TFAM Transcription factor A, mitochondrial, Chlorocebus sabaeus

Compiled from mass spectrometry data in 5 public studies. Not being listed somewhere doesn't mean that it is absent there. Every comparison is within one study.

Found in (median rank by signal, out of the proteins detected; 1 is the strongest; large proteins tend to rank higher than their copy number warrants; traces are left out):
• Vero E6 cells | rank 410 of 5100 (2 studies, 360 to 450)
• COS-7 cells | rank 860 of 7900 (1 study)
• Vero E6 cells (Chlorocebus sabaeus with Severe acute respiratory syndrome coronavirus 2) | rank 650 of 4300 (4 studies, 280 to 1100)